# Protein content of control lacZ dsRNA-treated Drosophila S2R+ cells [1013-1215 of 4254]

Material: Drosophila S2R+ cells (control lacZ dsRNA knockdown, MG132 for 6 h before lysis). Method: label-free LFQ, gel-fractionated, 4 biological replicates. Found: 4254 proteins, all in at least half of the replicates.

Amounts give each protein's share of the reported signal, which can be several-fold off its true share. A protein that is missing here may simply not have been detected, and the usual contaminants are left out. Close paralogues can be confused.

Map60 (LD02709p): 0.017%; Dmel\CG4872 (Ketimine reductase mu-crystallin): 0.017%; RpL34b (Large ribosomal subunit protein eL34): 0.017%; Pfk (ATP-dependent 6-phosphofructokinase): 0.017%; CG3164 (CG3164, isoform B): 0.017%; hob (Protein hobbit): 0.017%; parvin (GH23568p): 0.017%; Dmel\CG7878 (RNA helicase): 0.017%; AP-2mu (Adaptor protein complex 2, mu subunit, isoform A): 0.017%; CtsF (Cathepsin F): 0.017%; tyf (Twenty-four, isoform B): 0.017%.
CG6841 (CG6841, isoform A): 0.017%; Pgm1 (Phosphoglucomutase 1): 0.017%; Ranbp21 (LD26789p): 0.017%; eIF2B-epsilon (EIF2B-epsilon protein): 0.017%; Dmel\CG10376 (SD03870p): 0.017%; Scamp (Secretory carrier-associated membrane protein): 0.017%; CG1364 (Ribulose-phosphate 3-epimerase): 0.017%; eca (Transmembrane emp24 domain-containing protein eca): 0.017%; spidey (RH59310p): 0.017%; eRF1 (Eukaryotic peptide chain release factor subunit 1): 0.017%; RpL15 (Large ribosomal subunit protein eL15): 0.017%.
Adi1 (Acireductone dioxygenase): 0.017%; eEF5 (Eukaryotic translation initiation factor 5A): 0.017%; Dmel\CG10565 (LD23875p): 0.017%; Gclc (Glutamate--cysteine ligase): 0.017%; RAF2 (LD37257p): 0.017%; GstE9 (Glutathione S transferase E9): 0.017%; Rac1 (Ras-related protein Rac1): 0.017%; Ostgamma (GH11935p): 0.017%; fand (Pre-mRNA-splicing factor syf1 homolog): 0.017%; RhoGAPp190 (Rho GTPase-activating protein 190): 0.017%; sgg (Protein kinase shaggy): 0.017%.
Sec71 (LD29171p): 0.017%; Dmel\CG3356 (Ubiquitin-protein ligase E3C): 0.017%; Vps29 (Vacuolar protein sorting-associated protein 29): 0.017%; Pfdn5 (Probable prefoldin subunit 5): 0.017%; Argk1 (Arginine kinase 1): 0.017%; chic (Profilin): 0.017%; CG5033 (Ribosome biogenesis protein BOP1 homolog): 0.017%; Gint3 (GDI interacting protein 3, isoform B): 0.017%; pcm (5'-3' exoribonuclease 1): 0.017%; pix (Protein Pixie): 0.017%; nito (RNA-binding protein spenito): 0.017%.
rig (Gem-associated protein 5): 0.016%; CG3209-RA (CG3209, isoform E): 0.016%; nst (Phosphoacetylglucosamine mutase): 0.016%; Oat (Ornithine aminotransferase, mitochondrial): 0.016%; Pak3 (non-specific serine/threonine protein kinase): 0.016%; RpL38 (Large ribosomal subunit protein eL38): 0.016%; Saf-B (Scaffold attachment factor B, isoform B): 0.016%; CG3689 (CG3689, isoform C): 0.016%; Ufd4 (E3 ubiquitin-protein ligase Ufd4): 0.016%; Stim (Stromal interaction molecule homolog): 0.016%; Strip (AT20596p): 0.016%.
BicD (Protein bicaudal D): 0.016%; tlk (Tousled-like kinase, isoform I): 0.016%; Sply (Sphingosine-1-phosphate lyase): 0.016%; CG3760 (Protein CDV3 homolog): 0.016%; SmD1 (Probable small nuclear ribonucleoprotein Sm D1): 0.016%; Set (Protein SET): 0.016%; Tap42 (LD07294p): 0.016%; dmCG15098 (LP21121p): 0.016%; 15010468 (Haloacid dehalogenase-like hydrolase domain-containing protein 2): 0.016%; Swip-1 (EF-hand domain-containing protein D2 homolog): 0.016%; Enoph (Enolase-phosphatase E1): 0.016%.
Dmel\CG31370 (IP10876p): 0.016%; Jheh2 (Epoxide hydrolase): 0.016%; CG13630 (Methionine aminopeptidase 1): 0.016%; Nsf2 (Vesicle-fusing ATPase 2): 0.016%; Imp (IGF-II mRNA-binding protein): 0.016%; alien (COP9 signalosome complex subunit 2): 0.016%; CtBP (C-terminal-binding protein): 0.016%; Dmel\CG7600 (Protein FAM91A1): 0.016%; Sccpdh1 (AT14148p): 0.016%; Dmel\CG5112 (LD38433p): 0.016%; CG2469 (CG2469, isoform A): 0.016%.
BEST:LD29996 (GH21273p): 0.016%; CG5787 (CG5787, isoform A): 0.016%; DmRH5 (RNA helicase): 0.016%; Hcf (Host cell factor): 0.016%; Pfdn1 (GEO07746p1): 0.016%; CG17528 (Serine/threonine-protein kinase CG17528): 0.016%; IntS1 (Integrator complex subunit 1): 0.016%; RpS11 (Small ribosomal subunit protein uS17): 0.016%; shrb (Charged multivesicular body protein 4): 0.016%; Tom70 (FI03495p): 0.016%; Smg5 (LD36341p): 0.016%.
fry (Protein furry): 0.015%; dj-1beta (Protein dj-1beta): 0.015%; ens (Ensconsin, isoform E): 0.015%; Cyt-c-p (Cytochrome c-2): 0.015%; Pect (ethanolamine-phosphate cytidylyltransferase): 0.015%; Nup43 (Nucleoporin 43kD): 0.015%; Cyp6a20 (Probable cytochrome P450 6a20): 0.015%; SH3PX1 (Sorting nexin): 0.015%; Nup75 (Nuclear pore complex protein Nup75): 0.015%; pea (ATP-dependent RNA helicase DHX8): 0.015%; GstE7 (Glutathione S transferase E7): 0.015%.
Ankle2 (Ankyrin repeat and LEM domain-containing protein 2 homolog): 0.015%; Dmel\CG10333 (Probable ATP-dependent RNA helicase DDX23): 0.015%; SrpRalpha (Signal recognition particle receptor subunit alpha homolog): 0.015%; Cap-G (Chromosome associated protein G, isoform G): 0.015%; csul (Protein arginine N-methyltransferase 5): 0.015%; Ntf-2 (NTF2-related export protein): 0.015%; Usp10 (ubiquitinyl hydrolase 1): 0.015%; Prx6005 (Peroxiredoxin 6005): 0.015%; CG9248 (CG9248, isoform A): 0.015%; c12.2 (C12.2, isoform A): 0.015%; Naxd (ATP-dependent (S)-NAD(P)H-hydrate dehydratase): 0.015%.
Cog3 (Conserved oligomeric Golgi complex subunit 3): 0.015%; Sec3 (Exocyst complex component 1): 0.015%; Prosbeta2 (Proteasome subunit beta type): 0.015%; tud (Protein tudor): 0.015%; eIF-4B (Eukaryotic initiation factor 4B): 0.015%; CG7519 (CG7519, isoform A): 0.015%; BcDNA.LD23634 (BcDNA.LD23634): 0.015%; Ifrd1 (Interferon-related developmental regulator 1): 0.015%; CG32500 (NFU1 iron-sulfur cluster scaffold homolog, mitochondrial): 0.015%; CG6724 (Ribosome biogenesis protein WDR12 homolog): 0.015%; CG1882 (CG1882, isoform A): 0.015%.
RFeSP (Cytochrome b-c1 complex subunit Rieske, mitochondrial): 0.015%; Not3 (CCR4-NOT transcription complex subunit 3): 0.015%; Q9W111 (Epidermal growth factor receptor pathway substrate clone 15, isoform A): 0.015%; Rox8 (Rox8, isoform B): 0.015%; Dmel\CG5377 (FI07666p): 0.015%; CG42813 (Uridine diphosphate glucose pyrophosphatase NUDT14): 0.015%; Galphaq (G protein alpha q subunit): 0.015%; yps (LD37574p): 0.015%; coro (Coronin): 0.015%; ifc (Sphingolipid delta(4)-desaturase DES1): 0.015%; sturkopf (Lipid droplet-associated hydrolase): 0.015%.
TM9SF3 (Transmembrane 9 superfamily member): 0.015%; Vha14-1 (V-type proton ATPase subunit F 1): 0.015%; Ufl1 (E3 UFM1-protein ligase 1 homolog): 0.015%; Rat1 (5'-3' exoribonuclease 2 homolog): 0.015%; CG2159 (GH16843p): 0.014%; Pex19 (Peroxin 19, isoform A): 0.014%; CG4968 (Ubiquitin thioesterase otubain-like): 0.014%; Cp190 (Centrosome-associated zinc finger protein Cp190): 0.014%; Arpc5 (Actin-related protein 2/3 complex subunit 5): 0.014%; dalao (Brahma associated protein 111kD): 0.014%; CG41099 (Uncharacterized protein, isoform B): 0.014%.
MESR6 (LD22716p): 0.014%; rb (AP-3 complex subunit beta): 0.014%; SA1 (LD34181p): 0.014%; ATPsynD (ATP synthase subunit d, mitochondrial): 0.014%; CG3605 (CG3605, isoform A): 0.014%; Glys (Glycogen [starch] synthase): 0.014%; Marc (FI02892p): 0.014%; CIAPIN1 (Anamorsin homolog): 0.014%; Tina-1 (Troponin C-akin-1 protein): 0.014%; MED23 (Mediator of RNA polymerase II transcription subunit 23): 0.014%; vap (GH13542p): 0.014%.
lark (RNA-binding protein lark): 0.014%; ras (Inosine-5'-monophosphate dehydrogenase): 0.014%; Nedd4 (E3 ubiquitin-protein ligase Nedd-4): 0.014%; Srlp (LP03547p): 0.014%; Dmel\CG5958 (MIP26555p1): 0.014%; ND-ACP (Acyl carrier protein, mitochondrial): 0.014%; betaTub97EF (Beta-Tubulin at 97EF, isoform C): 0.014%; Psi (LD35640p): 0.014%; Rab5 (Ras-related protein Rab5): 0.014%; p115 (General vesicular transport factor p115): 0.014%; Usp32 (Ubiquitin carboxyl-terminal hydrolase 32): 0.014%.
DmRH27 (ATP-dependent RNA helicase DDX42): 0.014%; Dmel\CG11771 (LD37516p): 0.014%; htt (Huntingtin, isoform A): 0.014%; Atx2 (Ataxin-2 homolog): 0.014%; CG17556-RA (CG3678, isoform A): 0.014%; Ilk (Integrin linked kinase, isoform A): 0.014%; Drat (CG1600-PA): 0.014%; Ten-m (Teneurin-m): 0.014%; Rrp40 (Exosome complex component RRP40): 0.014%; EloB (Elongin B): 0.014%; Zn72D (Zinc-finger protein at 72D, isoform B): 0.014%.
Pp4-19C (Serine/threonine-protein phosphatase 4 catalytic subunit): 0.014%; Ranbp16 (Ran-binding protein 16): 0.014%; cg1316 (RE70333p): 0.014%; Osbp (Oxysterol-binding protein): 0.014%; sud1 (Prolyl 3-hydroxylase sudestada1): 0.014%; Pcd (Pterin-4-alpha-carbinolamine dehydratase): 0.014%; 26-29-p (26-29kD-proteinase): 0.014%; TM9SF4 (Transmembrane 9 superfamily member): 0.014%; Spt-I (Serine palmitoyltransferase 1): 0.014%; Lasp (LIM and SH3 domain protein Lasp): 0.013%; His2Av (Histone H2A.v): 0.013%.
CG9153-RB (CG9153, isoform A): 0.013%; Dpm1 (Dolichol-phosphate mannosyltransferase subunit 1): 0.013%; Psat (Phosphoserine aminotransferase): 0.013%; Pepck1 (Phosphoenolpyruvate carboxykinase [GTP]): 0.013%; vir (Protein virilizer): 0.013%; Dap160 (Dynamin associated protein 160, isoform H): 0.013%; Pp2B-14D (Serine/threonine-protein phosphatase 2B catalytic subunit 2): 0.013%; CSN3 (COP9 signalosome complex subunit 3): 0.013%; l(2)06496 (CG9893 protein): 0.013%; CG9135 (CG9135 protein): 0.013%; ics (Icarus, isoform A): 0.013%.
Elys (Protein ELYS homolog): 0.013%; Ras85D (Ras-like protein 1): 0.013%; Pfdn4 (Probable prefoldin subunit 4): 0.013%; how (Protein held out wings): 0.013%; Cul1 (Cullin homolog 1): 0.013%.